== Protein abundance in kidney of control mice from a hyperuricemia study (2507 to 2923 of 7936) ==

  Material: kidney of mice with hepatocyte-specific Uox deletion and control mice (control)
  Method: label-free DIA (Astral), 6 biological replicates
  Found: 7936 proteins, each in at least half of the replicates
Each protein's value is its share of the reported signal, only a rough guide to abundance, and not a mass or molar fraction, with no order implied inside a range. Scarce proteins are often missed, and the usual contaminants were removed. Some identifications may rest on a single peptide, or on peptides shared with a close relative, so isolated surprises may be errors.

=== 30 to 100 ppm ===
  APOBEC1 complementation factor (A1cf)
  ATP-binding cassette sub-family C member 3 (Abcc3)
  Palmitoyl-protein thioesterase ABHD10, mitochondrial (Abhd10)
  Phosphatidylserine lipase ABHD16A (Abhd16a)
  Abl interactor 1 (Abi1)
  Abl interactor 2 (Abi2)
  Actin-binding LIM protein 1 (Ablim1)
  Costars family protein ABRACL (Abracl)
  BRISC complex subunit Abraxas 2 (Abraxas2)
  Angiotensin-converting enzyme 2 (Ace2)
  Acyl-coenzyme A thioesterase 11 (Acot11)
  Acyl-coenzyme A thioesterase 3 (Acot3)
  Actin-like protein 6A (Actl6a)
  Proteasomal ubiquitin receptor ADRM1 (Adrm1)
  N(4)-(beta-N-acetylglucosaminyl)-L-asparaginase (Aga)
  Angiotensinogen (Agt)
  AH receptor-interacting protein (Aip)
  Anaphase-promoting complex subunit 7 (Anapc7)
  Rabankyrin-5 (Ankfy1)
  Ankyrin repeat and SAM domain-containing protein 4B (Anks4b)
  AP-2 complex subunit alpha-1 (Ap2a1)
  AP-2 complex subunit sigma (Ap2s1)
  AP-3 complex subunit delta-1 (Ap3d1)
  Amyloid-beta precursor protein (App)
  Aquaporin-2 (Aqp2)
  Brefeldin A-inhibited guanine nucleotide-exchange protein 2 (Arfgef2)
  Arfaptin-1 (Arfip1)
  Arginase-2, mitochondrial (Arg2)
  Rho guanine nucleotide exchange factor 7 (Arhgef7)
  ADP-ribosylation factor-like protein 1 (Arl1)
  Armadillo repeat-containing protein 10 (Armc10)
  BRISC and BRCA1-A complex member 1 (Babam1)
  BAG family molecular chaperone regulator 1 (Bag1)
  Bromodomain adjacent to zinc finger domain protein 2B (Baz2b)
  BRO1 domain-containing protein BROX (Brox)
  Transcription factor BTF3 (Btf3)
  Mitotic checkpoint protein BUB3 (Bub3)
  Phospholipid transfer protein C2CD2L (C2cd2l)
  Complement C4-B (C4b)
  Calcyclin-binding protein (Cacybp)
  Calcium/calmodulin-dependent protein kinase type II subunit delta (Camk2d)
  F-actin-capping protein subunit alpha-1 (Capza1)
  Calcium-regulated heat stable protein 1 (Carhsp1)
  Probable cysteine--tRNA ligase, mitochondrial (Cars2)
  Extracellular calcium-sensing receptor (Casr)
  Chromobox protein homolog 5 (Cbx5)
  Coiled-coil domain-containing protein 93 (Ccdc93)
  Cyclin-Y (Ccny)
  CD2-associated protein (Cd2ap)
  CMRF35-like molecule 9 (Cd300lg)
  Serine/threonine-protein kinase MRCK beta (Cdc42bpb)
  Cadherin-related family member 2 (Cdhr2)
  Choline/ethanolaminephosphotransferase 1 (Cept1)
  Mitochondrial intermembrane space import and assembly protein 40 (Chchd4)
  Charged multivesicular body protein 5 (Chmp5)
  Cysteine and histidine-rich domain-containing protein 1 (Chordc1)
  Chloride channel protein ClC-Kb (Clcnkb)
  COX assembly mitochondrial protein 2 homolog (Cmc2)
  Protein cornichon homolog 4 (Cnih4)
  CCR4-NOT transcription complex subunit 1 (Cnot1)
  Collagen alpha-1(XII) chain (Col12a1)
  COMM domain-containing protein 3 (Commd3)
  Copine-1 (Cpne1)
  Protein CREG1 (Creg1)
  Chondroitin sulfate proteoglycan 4 (Cspg4)
  Di-N-acetylchitobiase (Ctbs)
  RNA polymerase-associated protein CTR9 homolog (Ctr9)
  Cullin-3 (Cul3)
  Cullin-4B (Cul4b)
  CXXC-type zinc finger protein 1 (Cxxc1)
  NADH-cytochrome b5 reductase 1 (Cyb5r1)
  Cytochrome P450 20A1 (Cyp20a1)
  Cytochrome P450 2A5 (Cyp2a5)
  Cytochrome P450 2D9 (Cyp2d9)
  D-2-hydroxyglutarate dehydrogenase, mitochondrial (D2hgdh)
  UPF0462 protein C4orf33 homolog (D3Ertd751e)
  Aspartate--tRNA ligase, mitochondrial (Dars2)
  Drebrin (Dbn1)
  Dephospho-CoA kinase domain-containing protein (Dcakd)
  Dynactin subunit 6 (Dctn6)
  DCN1-like protein 1 (Dcun1d1)
  DCN1-like protein 4 (Dcun1d4)
  ATP-dependent RNA helicase DDX19A (Ddx19a)
  Delta(24)-sterol reductase (Dhcr24)
  H/ACA ribonucleoprotein complex subunit DKC1 (Dkc1)
  Dynein, axonemal, heavy chain 10 (Dnah10)
  Left-right dynein (Dnah11)
  DnaJ homolog subfamily C member 8 (Dnajc8)
  Dolichol-phosphate mannosyltransferase subunit 1 (Dpm1)
  Dihydropyrimidinase (Dpys)
  Developmentally-regulated GTP-binding protein 1 (Drg1)
  D-aminoacyl-tRNA deacylase 2 (Dtd2)
  Thymidylate kinase (Dtymk)
  Dynein light chain roadblock-type 1 (Dynlrb1)
  Dysferlin (Dysf)
  Evolutionarily conserved signaling intermediate in Toll pathway, mitochondrial (Ecsit)
  Selenocysteine-specific elongation factor (Eefsec)
  Pro-epidermal growth factor (Egf)
  Epidermal growth factor receptor (Egfr)
  Translation initiation factor eIF2B subunit delta (Eif2b4)
  Translation initiation factor eIF2B subunit epsilon (Eif2b5)
  Eukaryotic translation initiation factor 3 subunit J-A (Eif3j1)
  Eukaryotic translation initiation factor 3 subunit M (Eif3m)
  Eukaryotic translation initiation factor 4 gamma 2 (Eif4g2)
  Zinc phosphodiesterase ELAC protein 2 (Elac2)
  ER membrane protein complex subunit 8 (Emc8)
  EMILIN-1 (Emilin1)
  Endonuclease domain-containing 1 protein (Endod1)
  Endoglin (Eng)
  Epidermal growth factor receptor substrate 15-like 1 (Eps15l1)
  Epidermal growth factor receptor kinase substrate 8 (Eps8)
  Erlin-1 (Erlin1)
  Endoplasmic reticulum metallopeptidase 1 (Ermp1)
  Exocyst complex component 3 (Exoc3)
  Exocyst complex component 3-like 2 (Exoc3l2)
  Exocyst complex component 4 (Exoc4)
  Exocyst complex component 7 (Exoc7)
  Fatty acid-binding protein, liver (Fabp1)
  Protein FAM234A (Fam234a)
  Protein FAM98B (Fam98b)
  Low affinity immunoglobulin gamma Fc region receptor II (Fcgr2)
  F-BAR domain only protein 2 (Fcho2)
  Bis(5'-adenosyl)-triphosphatase (Fhit)
  Four and a half LIM domains protein 3 (Fhl3)
  Peptidyl-prolyl cis-trans isomerase FKBP8 (Fkbp8)
  Fructosamine-3-kinase (Fn3k)
  Ketosamine-3-kinase (Fn3krp)
  Gamma-aminobutyric acid receptor-associated protein-like 1 (Gabarapl1)
  Galactocerebrosidase (Galc)
  GTPase-activating protein and VPS9 domain-containing protein 1 (Gapvd1)
  H/ACA ribonucleoprotein complex subunit 1 (Gar1)
  Ribosome-releasing factor 2, mitochondrial (Gfm2)
  ADP-ribosylation factor-binding protein GGA1 (Gga1)
  ADP-ribosylation factor-binding protein GGA2 (Gga2)
  Glia maturation factor beta (Gmfb)
  Guanine nucleotide-binding protein G(q) subunit alpha (Gnaq)
  Golgi SNAP receptor complex member 2 (Gosr2)
  G-protein coupled receptor family C group 5 member C (Gprc5c)
  Guanylate kinase (Guk1)
  HECT domain E3 ubiquitin protein ligase 4 (Hectd4)
  Adenosine 5'-monophosphoramidase HINT3 (Hint3)
  Huntingtin-interacting protein 1-related protein (Hip1r)
  Heme oxygenase 2 (Hmox2)
  Heterogeneous nuclear ribonucleoprotein L-like (Hnrnpll)
  Protein Hook homolog 3 (Hook3)
  Homeodomain-only protein (Hopx)
  15-hydroxyprostaglandin dehydrogenase [NAD(+)] (Hpgd)
  NADPH-dependent 3-keto-steroid reductase Hsd3b4 (Hsd3b4)
  Inactive hydroxysteroid dehydrogenase-like protein 1 (Hsdl1)
  Protein HTATIP2 (Htatip2)
  Huntingtin (Htt)
  Iron-sulfur cluster assembly factor IBA57, mitochondrial (Iba57)
  Intercellular adhesion molecule 1 (Icam1)
  Immunoglobulin heavy variable 3-5 (Ighv3-5)
  Immunoglobulin kappa variable 6-13 (Igkv6-13)
  Immunoglobulin kappa chain variable 8-27 (Igkv8-27)
  Indian hedgehog protein (Ihh)
  Interferon-inducible GTPase 1 (Iigp1)
  Interleukin-17A (Il17a)
  2-hydroxyacyl-CoA lyase 2 (Ilvbl)
  Inositol monophosphatase 2 (Impa2)
  Inosine-5'-monophosphate dehydrogenase 2 (Impdh2)
  Phosphatidylinositide phosphatase SAC2 (Inpp5f)
  Importin-7 (Ipo7)
  Probable E3 ubiquitin-protein ligase IRF2BPL (Irf2bpl)
  Ubiquitin-like protein ISG15 (Isg15)
  Integrin alpha-8 (Itga8)
  Integrin alpha-V (Itgav)
  Inter-alpha-trypsin inhibitor heavy chain H2 (Itih2)
  Inter-alpha-trypsin inhibitor heavy chain H5 (Itih5)
  Influenza virus NS1A-binding protein homolog (Ivns1abp)
  Junction plakoglobin (Jup)
  Histone acetyltransferase KAT6B (Kat6b)
  Kelch repeat and BTB domain-containing protein 11 (Kbtbd11)
  Inward rectifier potassium channel 16 (Kcnj16)
  Lysine-specific histone demethylase 1A (Kdm1a)
  3-ketodihydrosphingosine reductase (Kdsr)
  Alpha-ketoglutarate dehydrogenase component 4 (Kgd4)
  Kinesin light chain 2 (Klc2)
  Importin subunit alpha-5 (Kpna1)
  Importin subunit alpha-7 (Kpna6)
  LanC-like protein 2 (Lancl2)
  Lipid droplet-associated hydrolase (Ldah)
  LETM1 domain-containing protein 1 (Letmd1)
  Lysosomal acid lipase/cholesteryl ester hydrolase (Lipa)
  G-protein coupled receptor-associated protein LMBRD2 (Lmbrd2)
  Lipase maturation factor 1 (Lmf1)
  LIM domain only 7 (Lmo7)
  Leucine-rich HEV glycoprotein (Lrg1)
  U6 snRNA-associated Sm-like protein LSm7 (Lsm7)
  Lymphocyte antigen 6E (Ly6e)
  Tyrosine-protein kinase Lyn (Lyn)
  Mannosyl-oligosaccharide 1,2-alpha-mannosidase IA (Man1a1)
  Methionine adenosyltransferase 2 subunit beta (Mat2b)
  Mannose-binding protein C (Mbl2)
  Muscleblind-like protein 2 (Mbnl2)
  Malonyl-CoA-acyl carrier protein transacylase, mitochondrial (Mcat)
  Malignant T-cell-amplified sequence 1 (Mcts1)
  Calcium uniporter protein, mitochondrial (Mcu)
  Mediator of RNA polymerase II transcription subunit 13-like (Med13l)
  Protein MEMO1 (Memo1)
  Methionine aminopeptidase 1 (Metap1)
  Mitofusin-2 (Mfn2)
  Mitochondrial intermediate peptidase (Mipep)
  Methylmalonic aciduria type A homolog, mitochondrial (Mmaa)
  Multimerin-2 (Mmrn2)
  Mannose-6-phosphate isomerase (Mpi)
  Large ribosomal subunit protein uL2m (Mrpl2)
  Large ribosomal subunit protein uL22m (Mrpl22)
  Large ribosomal subunit protein uL23m (Mrpl23)
  Large ribosomal subunit protein bL27m (Mrpl27)
  Large ribosomal subunit protein bL28m (Mrpl28)
  Large ribosomal subunit protein uL3m (Mrpl3)
  Large ribosomal subunit protein uL30m (Mrpl30)
  Large ribosomal subunit protein mL48 (Mrpl48)
  Large ribosomal subunit protein mL53 (Mrpl53)
  Small ribosomal subunit protein uS15m (Mrps15)
  Large ribosomal subunit protein mL66 (Mrps18a)
  Small ribosomal subunit protein uS2m (Mrps2)
  Small ribosomal subunit protein mS26 (Mrps26)
  Small ribosomal subunit protein uS9m (Mrps9)
  Serine/threonine-protein kinase mTOR (Mtor)
  Peptide chain release factor 1-like, mitochondrial (Mtrf1l)
  Microtubule-associated tumor suppressor 1 homolog (Mtus1)
  Diphosphomevalonate decarboxylase (Mvd)
  Unconventional myosin-Ib (Myo1b)
  Unconventional myosin-Va (Myo5a)
  N-alpha-acetyltransferase 10 (Naa10)
  Gamma-soluble NSF attachment protein (Napg)
  Arylamine N-acetyltransferase 2 (Nat2)
  Neurobeachin-like protein 2 (Nbeal2)
  Complex I intermediate-associated protein 30, mitochondrial (Ndufaf1)
  E3 ubiquitin-protein ligase NEDD4 (Nedd4)
  E3 ubiquitin-protein ligase NEDD4-like (Nedd4l)
  Neudesin (Nenf)
  Nuclear factor NF-kappa-B p105 subunit (Nfkb1)
  H/ACA ribonucleoprotein complex subunit 2 (Nhp2)
  Protein Niban 2 (Niban2)
  NIF3-like protein 1 (Nif3l1)
  Neurolysin, mitochondrial (Nln)
  NAD(P) transhydrogenase, mitochondrial (Nnt)
  Nucleolar protein 58 (Nop58)
  Probable aminopeptidase NPEPL1 (Npepl1)
  Netrin-4 (Ntn4)
  Iron-sulfur cluster transfer protein NUBPL (Nubpl)
  Cleavage and polyadenylation specificity factor subunit 5 (Nudt21)
  ADP-sugar pyrophosphatase (Nudt5)
  ADP-ribose pyrophosphatase, mitochondrial (Nudt9)
  Numb-like protein (Numbl)
  Nuclear pore complex protein Nup155 (Nup155)
  Nuclear pore membrane glycoprotein 210 (Nup210)
  Nuclear pore complex protein Nup98-Nup96 (Nup98)
  Oxysterol-binding protein 1 (Osbp)
  Oxysterol-binding protein-related protein 6 (Osbpl6)
  Serine/threonine-protein kinase OSR1 (Oxsr1)
  Prolyl 3-hydroxylase 1 (P3h1)
  Platelet-activating factor acetylhydrolase IB subunit alpha1 (Pafah1b3)
  Poly [ADP-ribose] polymerase 1 (Parp1)
  PRKC apoptosis WT1 regulator protein (Pawr)
  Programmed cell death protein 4 (Pdcd4)
  Peflin (Pef1)
  Peroxisomal membrane protein PEX14 (Pex14)
  Peroxisomal biogenesis factor 19 (Pex19)
  Peroxisomal ATPase PEX6 (Pex6)
  Phosphatidylinositol 4-kinase type 2-alpha (Pi4k2a)
  Peptidyl-prolyl cis-trans isomerase NIMA-interacting 1 (Pin1)
  Polycystin-2 (Pkd2)
  Plakophilin-4 (Pkp4)
  Phospholipase A-2-activating protein (Plaa)
  1-phosphatidylinositol 4,5-bisphosphate phosphodiesterase gamma-2 (Plcg2)
  Pleckstrin homology domain containing, family A member 5 (Plekha5)
  Proteolipid protein 2 (Plp2)
  Phospholipid phosphatase 1 (Plpp1)
  Serum paraoxonase/arylesterase 1 (Pon1)
  Peptidyl-prolyl cis-trans isomerase-like 1 (Ppil1)
  Periplakin (Ppl)
  Serine/threonine-protein phosphatase 2A 55 kDa regulatory subunit B alpha isoform (Ppp2r2a)
  Serine/threonine-protein phosphatase 2A 56 kDa regulatory subunit alpha isoform (Ppp2r5a)
  Serine/threonine-protein phosphatase 6 regulatory subunit 1 (Ppp6r1)
  PRELI domain-containing protein 1, mitochondrial (Prelid1)
  Prominin-1 (Prom1)
  Prominin-2 (Prom2)
  Pre-mRNA-processing-splicing factor 8 (Prpf8)
  Phosphoribosyl pyrophosphate synthase-associated protein 2 (Prpsap2)
  Phosphoserine aminotransferase (Psat1)
  26S proteasome non-ATPase regulatory subunit 10 (Psmd10)
  26S proteasome non-ATPase regulatory subunit 12 (Psmd12)
  Proteasome activator complex subunit 3 (Psme3)
  Proteasome inhibitor PI31 subunit (Psmf1)
  Polypyrimidine tract-binding protein 2 (Ptbp2)
  Polypyrimidine tract-binding protein 3 (Ptbp3)
  Tyrosine-protein phosphatase non-receptor type 11 (Ptpn11)
  Tyrosine-protein phosphatase non-receptor type 6 (Ptpn6)
  Poly(U)-binding-splicing factor PUF60 (Puf60)
  Rab11 family-interacting protein 5 (Rab11fip5)
  Ras-related protein Rab-17 (Rab17)
  Rab-3A-interacting protein (Rab3ip)
  mRNA export factor (Rae1)
  Ral GTPase-activating protein subunit beta (Ralgapb)
  Histone-binding protein RBBP4 (Rbbp4)
  Retinoblastoma-like protein 2 (Rbl2)
  RNA binding motif protein, X-linked-like-1 (Rbmxl1)
  GTP-binding protein Rheb (Rheb)
  E3 ubiquitin-protein ligase BRE1B (Rnf40)
  Ribosomal protein S6 kinase alpha-3 (Rps6ka3)
  Protein RUFY3 (Rufy3)
  Protein S100-A1 (S100a1)
  Histone deacetylase complex subunit SAP18 (Sap18)
  SCY1-like protein 2 (Scyl2)
  Signal peptidase complex catalytic subunit SEC11A (Sec11a)
  Sec24 related gene family, member D (S. cerevisiae) (Sec24d)
  Serine hydrolase-like protein (Serhl)
  NK13 (Serpinb6b)
  Plasma protease C1 inhibitor (Serping1)
  Actin-histidine N-methyltransferase (Setd3)
  Splicing factor 3A subunit 1 (Sf3a1)
  14-3-3 protein sigma (Sfn)
  Vesicle transport protein SFT2B (Sft2d2)
  Pulmonary surfactant-associated protein B (Sftpb)
  Serine/threonine-protein kinase Sgk2 (Sgk2)
  Sphingosine-1-phosphate lyase 1 (Sgpl1)
  Paired amphipathic helix protein Sin3a (Sin3a)
  NAD-dependent protein deacetylase sirtuin-2 (Sirt2)
  Solute carrier family 22 member 4 (Slc22a4)
  Long-chain fatty acid transport protein 1 (Slc27a1)
  Equilibrative nucleoside transporter 1 (Slc29a1)
  Solute carrier family 2, facilitated glucose transporter member 1 (Slc2a1)
  Solute carrier family 35, member A4 (Slc35a4)
  Choline transporter-like protein 1 (Slc44a1)
  Choline transporter-like protein 4 (Slc44a4)
  Sodium-coupled monocarboxylate transporter 2 (Slc5a12)
  Sodium/glucose cotransporter 4 (Slc5a9)
  STE20-like serine/threonine-protein kinase (Slk)
  Sarcolemmal membrane-associated protein (Slmap)
  Stromal membrane-associated protein 2 (Smap2)
  Structural maintenance of chromosomes protein 3 (Smc3)
  Sphingomyelin phosphodiesterase 2 (Smpd2)
  U5 small nuclear ribonucleoprotein 40 kDa protein (Snrnp40)
  Vinexin (Sorbs3)
  Ankyrin repeat domain-containing protein SOWAHB (Sowahb)
  Signal peptidase complex subunit 1 (Spcs1)
  SPRY domain-containing protein 4 (Spryd4)
  Spectrin alpha chain, erythrocytic 1 (Spta1)
  Spectrin beta chain, erythrocytic (Sptb)
  Signal recognition particle 19 kDa protein (Srp19)
  Signal recognition particle subunit SRP54 (Srp54)
  Signal recognition particle subunit SRP68 (Srp68)
  Signal recognition particle subunit SRP72 (Srp72)
  Signal recognition particle receptor subunit alpha (Srpra)
  Serine/arginine-rich splicing factor 10 (Srsf10)
  Serine/arginine-rich splicing factor 5 (Srsf5)
  Syntaxin-8 (Stx8)
  Protein SGT1 homolog (Sugt1)
  ATP-dependent RNA helicase SUPV3L1, mitochondrial (Supv3l1)
  Surfeit locus protein 4 (Surf4)
  Surfeit locus protein 6 (Surf6)
  Nesprin-2 (Syne2)
  Synaptotagmin-like protein 5 (Sytl5)
  Tumor-associated calcium signal transducer 2 (Tacstd2)
  Serine/threonine-protein kinase TAO3 (Taok3)
  Threonine--tRNA ligase, mitochondrial (Tars2)
  TBC1 domain family member 10A (Tbc1d10a)
  TBC1 domain family member 15 (Tbc1d15)
  TBC1 domain family member 17 (Tbc1d17)
  Tubulin-specific chaperone cofactor E-like protein (Tbcel)
  Testis-expressed protein 264 homolog (Tex264)
  L-threonine aldolase (Tha1)
  Thimet oligopeptidase (Thop1)
  Thyroid hormone receptor-associated protein 3 (Thrap3)
  Mitochondrial import inner membrane translocase subunit Tim21 (Timm21)
  Mitochondrial import inner membrane translocase subunit Tim29 (Timm29)
  Tight junction protein 1 (Tjp1)
  Tight junction protein 2 (Tjp2)
  Toll-like receptor 6 (Tlr6)
  Translation machinery-associated protein 7 (Tma7)
  Calcium load-activated calcium channel (Tmco1)
  Transmembrane emp24 domain-containing protein 5 (Tmed5)
  Transmembrane protein 143 (Tmem143)
  Transmembrane protein 14C (Tmem14c)
  Transmembrane protein 43 (Tmem43)
  Transmembrane protein 9B (Tmem9b)
  Toll-interacting protein (Tollip)
  Nucleoprotein TPR (Tpr)
  Trafficking protein particle complex subunit 11 (Trappc11)
  Trafficking protein particle complex subunit 2-like protein (Trappc2l)
  TP53-regulated inhibitor of apoptosis 1 (Triap1)
  E3 ubiquitin/ISG15 ligase TRIM25 (Trim25)
  Thyroid receptor-interacting protein 6 (Trip6)
  CCA tRNA nucleotidyltransferase 1, mitochondrial (Trnt1)
  Tetraspanin-9 (Tspan9)
  Translocator protein (Tspo)
  Thioredoxin reductase 3 (Txnrd3)
  SUMO-activating enzyme subunit 2 (Uba2)
  NEDD8-activating enzyme E1 catalytic subunit (Uba3)
  Ubiquitin-conjugating enzyme E2 variant 1 (Ube2v1)
  Ubiquitin-conjugating enzyme E2 Z (Ube2z)
  Ubiquitin-like protein 5 (Ubl5)
  Ubiquilin-1 (Ubqln1)
  UBX domain-containing protein 2B (Ubxn2b)
  Uridine-cytidine kinase 1 (Uck1)
  Ubiquitin-fold modifier-conjugating enzyme 1 (Ufc1)
  E3 UFM1-protein ligase 1 (Ufl1)
  Uridine phosphorylase 1 (Upp1)
  Ubiquitin carboxyl-terminal hydrolase 7 (Usp7)
  Prefoldin subunit 3 (Vbp1)
  Vacuolar ATPase assembly integral membrane protein Vma21 (Vma21)
  Vacuolar protein sorting-associated protein 33A (Vps33a)
  Vacuolar protein-sorting-associated protein 36 (Vps36)
  von Willebrand factor (Vwf)
  Actin-binding protein WASF2 (Wasf2)
  WD repeat-containing protein 13 (Wdr13)
  Xaa-Pro aminopeptidase 2 (Xpnpep2)
  Exportin-7 (Xpo7)
  Tyrosine--tRNA ligase, cytoplasmic (Yars1)
  Tyrosine--tRNA ligase, mitochondrial (Yars2)
  Zinc finger protein 512 (Znf512)
  Zyxin (Zyx)